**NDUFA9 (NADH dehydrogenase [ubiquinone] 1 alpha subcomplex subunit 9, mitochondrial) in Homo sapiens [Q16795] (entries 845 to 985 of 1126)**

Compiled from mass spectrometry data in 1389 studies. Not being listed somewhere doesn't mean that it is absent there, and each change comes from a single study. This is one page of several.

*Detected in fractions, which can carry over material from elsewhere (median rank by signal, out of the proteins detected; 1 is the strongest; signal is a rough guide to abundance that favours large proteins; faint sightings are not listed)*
  U2OS cells, mitochondria: rank 370 of 2100 (1 study)
  trophectoderm stem cells, nanovesicles: rank 380 of 2100 (1 study)
  fibroblasts, mitochondria: rank 410 of 2300 (1 study)
  iPSC-derived cardiac fibroblast matrix, decellularized extracellular matrix: rank 650 of 5700 (1 study)
  SEM cells, cell surface: rank 420 of 2400 (1 study)
  glomerulus, extracellular matrix-enriched fraction: rank 280 of 1100 (1 study)
  SK-BR-3 cells, membranes: rank 430 of 2500 (1 study)
  SUP-B15 cells, cell surface: rank 420 of 2300 (1 study)
  BEL-1 cells, cell surface: rank 420 of 2300 (1 study)
  liver, microsomes: rank 550 of 3800 (1 study)
  skin, amyloid fibril extract: rank 390 of 1900 (1 study)
  fibroblasts, mitochondria-enriched membranes: rank 500 of 3100 (1 study)
  kidney organoids, cellular fraction: rank 580 of 4100 (1 study)
  K562 cells, lysosomes: rank 560 of 3700 (1 study)
  substantia nigra pars compacta, neuromelanin granules: rank 310 of 1200 (1 study)
  brain, extracellular matrix: rank 320 of 1200 (1 study)
  KG-1a cells, SMA-resistant membranes: rank 480 of 2700 (1 study)
  MCF7 cells, membrane and organelle fraction: rank 410 of 1800 (1 study)
  dermal fibroblasts, extracellular matrix: rank 360 of 1400 (1 study)
  HCT116 cells, nucleus: rank 580 of 3500 (3 studies, 340 to 790)
  MCF-12F cells, mitochondria: rank 450 of 2100 (1 study)
  iPSC-derived cortical neurons, insoluble fraction: rank 580 of 3200 (1 study)
  KOPN-8 cells, cell surface: rank 490 of 2100 (1 study)
  K562 cells, mitochondria insoluble fraction: rank 550 of 2700 (1 study)
  fetal cortex cerebroids, soluble ECM fraction: rank 560 of 2800 (1 study)
  A549 cells, nucleus: rank 410 of 1500 (1 study)
  TOM-1 cells, cell surface: rank 520 of 2300 (1 study)
  adipocytes, mitochondria: rank 480 of 2000 (1 study)
  glioblastoma cells, mitochondria-associated membranes: rank 930 of 7500 (1 study)
  umbilical vein endothelial cells, mitochondria: rank 580 of 2900 (1 study)
  REH cells, cell surface: rank 530 of 2300 (1 study)
  SHEP21N cells, membranes: rank 640 of 3200 (1 study)
  NCI-H358 cells in decellularized lung scaffold, extracellular matrix extract (Homo sapiens with Rattus norvegicus): rank 620 of 3000 (1 study)
  IMR-90 cells, insoluble fraction: rank 1000 of 7300 (1 study)
  NCCIT cells, membranes: rank 680 of 3400 (1 study)
  PNT2 cells, membranes: rank 650 of 3000 (1 study)
  Caco-2 cells, membranes: rank 610 of 2600 (1 study)
  MDA-MB-231 cells, mitochondria: rank 550 of 2100 (1 study)
  substantia nigra, neuromelanin granules: rank 510 of 1800 (1 study)
  MIA PaCa-2 cells, membranes: rank 590 of 2300 (1 study)
  U2OS cells, chromatin: rank 790 of 3600 (2 studies, 420 to 1200)
  fibroblasts, organelles: rank 1100 of 6700 (1 study)
  RPE1 cells, chromatin: rank 900 of 4600 (1 study)
  MM.1S cells, cell surface: rank 730 of 2900 (1 study)
  neuroblastoma xenograft, plasma membrane: rank 890 of 4300 (1 study)
  pancreatic cancer cell lines, nucleus: rank 730 of 2800 (1 study)
  Kelly cells, plasma membrane: rank 800 of 3400 (1 study)
  H1299 cells, nuclear inclusions: rank 830 of 3300 (1 study)
  HCT116 cells, cytoplasm: rank 750 of 2700 (1 study)
  K562 cells, lysosomal insoluble fraction: rank 870 of 3600 (1 study)
  virions (Human betaherpesvirus 5 with Homo sapiens): rank 760 of 2800 (1 study)
  HEK293 cells, chromatin: rank 980 of 4500 (1 study)
  IMR-5 cells, plasma membrane: rank 990 of 4500 (1 study)
  fibroblasts, organelles (Homo sapiens with Murine respirovirus): rank 1200 of 6700 (1 study)
  PC-3 cells, membranes: rank 1000 of 4600 (1 study)
  NB-EBC1 cells, plasma membrane: rank 1100 of 5000 (1 study)
  retina, lysis buffer extract: rank 1000 of 4400 (1 study)
  IMR-90 cells, soluble fraction: rank 1400 of 7100 (1 study)
  rhabdomyosarcoma cells, membranes: rank 1100 of 4500 (1 study)
  BEAS-2B cells, nucleus: rank 1000 of 3600 (1 study)
  foreskin fibroblasts, cytoplasm: rank 1300 of 5900 (1 study)
  LAPC-4 cells, extracellular vesicles: rank 1400 of 5600 (1 study)
  SH-SY5Y cells, plasma membrane: rank 1300 of 4600 (1 study)
  HEK293 cells, soluble fraction: rank 1300 of 4300 (1 study)
  K562 cells, NP-40-soluble fraction: rank 1500 of 5400 (1 study)
  NBL-S cells, plasma membrane: rank 1400 of 4800 (1 study)
  fibroblasts, nucleus: rank 1700 of 6600 (1 study)
  fibroblasts, nucleus (Homo sapiens with Murine respirovirus): rank 1800 of 6600 (1 study)

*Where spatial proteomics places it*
  mitochondrion: U2OS cells, NCI-H1568 cells, NCI-H1975 cells, NCI-H2009 cells, NCI-H727 cells, Flp-In 293 cells, MRC-5 cells, fibroblasts, HFFF2 cells, liver, HEK293 cells, SGBS adipocytes, THP-1 cells, iNeurons, iPSC-CMs, CFBE41o- cells, A549 cells

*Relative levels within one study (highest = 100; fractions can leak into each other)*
  SK-BR-3 cells 100, LCC2 cells 74, HCC1954 cells 66, HCC1569 cells 64, down to HCC70 cells 54
  hepatocytes 100, Kupffer cells 38, hepatic stellate cells 21, liver sinusoidal endothelial cells 18
  RKO cells 100, HT-29 cells 49, induced pluripotent stem cells 47
  BV-173 cells cell surface 100, EBV B lymphoblastoid cells cell surface 79, RS4;11 cells cell surface 76, SUP-B15 cells cell surface 60, down to KOPN-8 cells cell surface 42
  HL-60 cells 100, MOLM-13 cells 79, MV4-11 cells 67, EOL-1 cells 66, down to ML-2 cells 19
  SK-MEL-1 cells 100, SK-MEL-3 cells 62, SH-4 cells 54, G-361 cells 51, down to RPMI-7951 cells 44
  KYSE-270 cells 100, TT cells 83, SU.86.86 cells 59, COR-L24 cells 38
  foreskin fibroblasts 100, 2102Ep cells 62, embryonic stem cells 43
  NUGC cells 100, MKN cells 62, HFE cells 41
  fractions of trophectoderm stem cells: nanovesicles 100, whole 34, extracellular vesicles 11
  HepG2 cells 100, HuH-1 cells 54, Hep3B cells 48, SNU-387 cells 45, down to SNU-182 cells 28
  MIA PaCa-2 cells 100, HPAC cells 98, PANC-1 cells 75, SW1990 cells 72, down to Panc 10.05 cells 46
  A2780 cells 100, JHOC-5 cells 99, OVSAHO cells 92, CaOV3 cells 80, down to KURAMOCHI cells 31
  MCF-12F cells mitochondria 100, MDA-MB-231 cells mitochondria 74, T47D cells mitochondria 22
  MCF10A cells 100, BT-549 cells 25, MDA-MB-231 cells 24
  fractions of HEK293T cells: REEP5-positive ER membrane vesicles 100, microsomes 24, whole 20
  fractions of MDA-MB-231 cells: motile vesicles 100, blebbisomes 79, large extracellular vesicles 33, small extracellular vesicles 1

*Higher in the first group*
  human 1BR3-hTERT immortalized fibroblasts | 6 Gy irradiation (48 h) vs untreated, in PBRM1 knockout cells | 1.4× (n=2)
  human 22Rv1 prostate cancer cells | PeS-9 (4 µM, 48 h) vs DMSO vehicle | 1.9× (n=3)
  human ASC/TERT1 adipose-derived mesenchymal stem cells carrying an empty vector | osteogenic induction for 14 days vs growth medium (day 0), mock control cells | 3.1× (n=3)
  human ASC/TERT1 adipose-derived mesenchymal stem cells carrying a control shRNA vector | osteogenic induction for 14 days vs growth medium (day 0), control shRNA cells | 2.9× (n=3)
  human bone marrow-derived mesenchymal stromal cells expanded in culture | adipogenic differentiation (14 days) vs undifferentiated | 3.3× (n=5)
  10-week cortical organoids differentiated from human induced pluripotent stem cells vs human induced pluripotent stem cells (UCLiOO017-A-1 line) | cortical organoids (IDMA medium) vs undifferentiated iPSCs | 2.3× (n=3)
  10-week cortical organoids differentiated from human induced pluripotent stem cells vs human induced pluripotent stem cells (UCLiOO017-A-1 line) | cortical organoids (BrainPhys medium) vs undifferentiated iPSCs | 3× (n=3)
  adipocytes differentiated in culture from stromal vascular fraction cells of human subcutaneous adipose tissue | rosiglitazone vs solvent control | 2.1× (n=7)
  esophageal biopsies from humans | Barrett's esophagus vs normal esophagus | 1.9× (n=5)
  human Flp-In T-REx HEK293 cells inducibly expressing V5-FLAG-tagged GCase or empty vector | E326K GCase overexpression vs empty vector | 1.6× (n=2)
  human induced pluripotent stem cells undergoing hepatogenic differentiation | day 20 of HC3X differentiation vs day 0 undifferentiated | 1.8× (n=4)
  human HFF-1 foreskin fibroblasts | HCMV infection (48 h) vs mock, in ZAP knockout cells | 1.5× (n=4)
  H9 human embryonic stem cells differentiating into induced neurons by NGN2 induction | day 6 vs day 0 of neuronal differentiation | 1.4× (n=2)
  H9 human embryonic stem cells differentiating into induced neurons by NGN2 induction | day 8 vs day 0 of neuronal differentiation | 1.6× (n=2)
  H9 human embryonic stem cells differentiating into induced neurons by NGN2 induction | day 10 vs day 0 of neuronal differentiation | 2× (n=2)
  H9 human embryonic stem cells differentiating into induced neurons by NGN2 induction | day 12 vs day 0 of neuronal differentiation | 2.1× (n=2)
  human iPSC-derived NGN2-induced glial-free excitatory neurons (igNeurons) differentiated from iPSCs | 9 days of differentiation vs undifferentiated iPSCs | 1.9× (n=3)
  human iPSC-derived NGN2-induced glial-free excitatory neurons (igNeurons) differentiated from iPSCs | day 40 neurons vs undifferentiated iPSCs | 4.6× (n=3)
  human iPSC-derived cells carrying doxycycline-inducible NGN2, cultured feeder-free | day 7 of neuronal induction vs undifferentiated iPSCs | 2.1× (n=3)
  human iPSC-derived cells carrying doxycycline-inducible NGN2, cultured feeder-free | day 14 of neuronal induction vs undifferentiated iPSCs | 2.5× (n=3)
  human iPSC-derived cardiomyocytes | day 60 vs day 5 of maturation, wild type | 6.5× (n=3)
  human iPSC-derived cardiomyocytes | day 60 vs day 5 of maturation, cTnC D65A mutant | 3.8× (n=3)
  human KOLF2.1J iPSCs differentiated into neurons in culture | day 7 of neuronal differentiation vs undifferentiated iPSCs | 2.4× (n=5)
  human KOLF2.1J iPSCs differentiated into neurons in culture | day 10 of neuronal differentiation vs undifferentiated iPSCs | 1.6× (n=5)
  human KOLF2.1J iPSCs differentiated into neurons in culture | day 14 of neuronal differentiation vs undifferentiated iPSCs | 2× (n=5)
  human KOLF2.1J iPSCs differentiated into neurons in culture | day 21 of neuronal differentiation vs undifferentiated iPSCs | 2.2× (n=5)
  human KOLF2.1J iPSCs differentiated into neurons in culture | day 28 of neuronal differentiation vs undifferentiated iPSCs | 2.2× (n=5)
  human NGN3-inducible iPSC-derived neurons (NGN3m line) differentiated in culture | day 5 vs day 0 of doxycycline-induced NGN3 differentiation | 2.2× (n=3)
  human NGN3-inducible iPSC-derived neurons (NGN3m line) differentiated in culture | day 5 vs day 3 of doxycycline-induced NGN3 differentiation | 2× (n=3)
  human Ff-I01 iPSCs differentiated into hepatocyte-like cells in 2D culture | day 11 of differentiation vs day 0 iPSCs | 1.4× (n=3)
  human Ff-I01 iPSCs differentiated into hepatocyte-like cells in 2D culture | day 13 of differentiation vs day 0 iPSCs | 1.9× (n=3)
  human Ff-I01 iPSCs differentiated into hepatocyte-like cells in 2D culture | day 17 of differentiation vs day 0 iPSCs | 3.7× (n=2)
  human Ff-I01 iPSCs differentiated into hepatocyte-like cells in 2D culture | day 21 of differentiation vs day 0 iPSCs | 2.7× (n=3)
  human Jurkat T cells | activation for 18 h vs unstimulated | 1.7× (n=3)
  human K562 cells with SNORD127 gene inactivated | PMA vs untreated, in SNORD127-inactivated cells | 1.8× (n=3)
  human K562 cells with SNORD98 gene inactivated | PMA vs untreated, in SNORD98-inactivated cells | 1.6× (n=4)
  human K562 cells with SNORD91A gene inactivated | PMA vs untreated, in SNORD91A-inactivated cells | 1.7× (n=4)
  human K562 chronic myeloid leukemia cells and their imatinib-resistant derivative ImR | imatinib-resistant ImR vs parental K562, both drug-free | 1.7× (n=4)
  iPSC-derived kidney organoids at day 20 of differentiation | hypoxia (1% O2, 48 h) vs normoxia at day 20 | 2.4× (n=4)
  immortalized human KM155C25 skeletal muscle satellite cells | differentiation day 2 (48 h) vs proliferating myoblasts (day -1) | 1.3× (n=3)
  immortalized human KM155C25 skeletal muscle satellite cells | differentiation day 3 (72 h) vs proliferating myoblasts (day -1) | 1.4× (n=3)
  immortalized human KM155C25 skeletal muscle satellite cells | differentiation day 4 (96 h) vs proliferating myoblasts (day -1) | 1.5× (n=3)
  airway cells laser-microdissected from human lung tissue sections | fibrotic uninvolved airways vs non-fibrotic control airways | 2.3× (n=6)
  airway cells laser-microdissected from human lung tissue sections | fibrotic honeycomb airways vs non-fibrotic control airways | 2.7× (n=6)
  human MDA-MB-231 breast cancer cells | palbociclib (7 days) vs DMSO, in serum-containing medium | 1.5× (n=2)
  human MDA-MB-231 breast cancer cells | palbociclib (7 days) vs DMSO, serum-free medium for the last 24 h | 1.5× (n=3)
  human mesenchymal stem cells during induced adipogenic differentiation | day 2 vs day 0 of adipogenic induction, no inhibitor | 1.9× (n=3)
  pancreatic cells differentiated in vitro from human embryonic stem cell line HUES8 | day 59 duct-like organoids vs day 13 pancreatic progenitors | 1.9× (n=3)
  human PC-3 prostate cancer cells | long-term zinc treatment vs untreated | 1.6× (n=3)
  human SH-SY5Y neuroblastoma cells | FT671 vs DMSO, undifferentiated | 2.9× (n=3)
  human SH-SY5Y neuroblastoma cells | retinoic acid in 10% FBS for 6 days vs undifferentiated | 8.5× (n=3)
  human SH-SY5Y neuroblastoma cells | retinoic acid then retinoic acid plus TPA in 10% FBS for 6 days vs undifferentiated | 6.9× (n=3)
  human SH-SY5Y neuroblastoma cells | retinoic acid in 3% FBS for 6 days vs undifferentiated | 6.7× (n=3)
  human SH-SY5Y neuroblastoma cells | retinoic acid then retinoic acid plus TPA in 3% FBS for 6 days vs undifferentiated | 3.6× (n=3)